== Sirohydrochlorin cobaltochelatase (cbiK), Clostridioides difficile [Q180S2] ==

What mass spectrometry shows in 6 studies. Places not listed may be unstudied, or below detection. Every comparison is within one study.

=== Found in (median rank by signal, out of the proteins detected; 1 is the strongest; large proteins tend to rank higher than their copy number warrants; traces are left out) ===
• spores  rank 170 of 1100 (1 study)
• cultured cells (Clostridioides difficile with Agathobacter rectalis)  rank 270 of 1700 (1 study)
• cultured cells  rank 320 of 1600 (3 studies, 180 to 360)

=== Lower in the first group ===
• co-culture with Bifidobacterium longum (separated by transwell membrane, 10 h) vs monoculture [Clostridioides difficile ATCC 9689 cells grown in RCM medium in a transwell bottom chamber]: 4x (n=4)
• spores vs vegetative cells [spores of Clostridioides difficile 630 vs vegetative cells of Clostridioides difficile 630 grown in culture]: 2.4x (n=3)